Rhodotorula toruloides RHTO_05723 Translation protein SH3-like domain protein

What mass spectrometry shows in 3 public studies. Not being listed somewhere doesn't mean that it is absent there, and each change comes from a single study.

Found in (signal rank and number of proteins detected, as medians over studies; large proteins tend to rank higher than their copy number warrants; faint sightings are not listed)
* cultured cells  rank 1100 of 2800 (3 studies, 970 to 1200)

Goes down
* Rhodotorula toruloides CBS 14 cells grown in batch bioreactor cultures under nitrogen limitation; xylose vs glucose as sole carbon source: 1.6x (n=3)
* Rhodotorula toruloides cells grown on xylose in batch bioreactors; 120 h stationary phase vs 48 h exponential phase: 2x (n=3)
* Rhodotorula toruloides cells grown on xylose in batch bioreactors; 168 h late stationary phase vs 48 h exponential phase: 2.2x (n=3)